== cutC (PF03932 family protein CutC) in Yersinia pestis ==

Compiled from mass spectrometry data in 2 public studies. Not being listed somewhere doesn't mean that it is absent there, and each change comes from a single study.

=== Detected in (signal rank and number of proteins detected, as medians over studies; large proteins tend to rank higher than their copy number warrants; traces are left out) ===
- flea proventriculus (Yersinia pestis with Xenopsylla cheopis) [no. 300 of 1300 (1 study)]
- cultured cells [no. 920 of 1600 (1 study)]

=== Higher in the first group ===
- hdfR deletion vs wild type, grown at 37 °C, in Yersinia pestis KIM10+ grown in LB broth at 37 °C to mid-exponential phase: 3× (n=5)

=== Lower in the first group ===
- hdfR deletion vs wild type, grown at 21 °C, in Yersinia pestis KIM10+ grown in LB broth at 21 °C to mid-exponential phase: 1.7× (n=5)